Sus scrofa MLF2 (Myeloid leukemia factor 2)

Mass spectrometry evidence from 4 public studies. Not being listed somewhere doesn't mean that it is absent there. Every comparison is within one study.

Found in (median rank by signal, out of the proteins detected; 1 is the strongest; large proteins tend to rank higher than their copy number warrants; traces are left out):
- caudate nucleus [rank 2400 of 5100 (1 study)]
- cerebral cortex [rank 2600 of 4600 (1 study)]
- endometrium [rank 3200 of 5100 (1 study)]
- pancreatic ductal organoids [rank 4600 of 8300 (1 study)]
- liver [rank 3900 of 5600 (1 study)]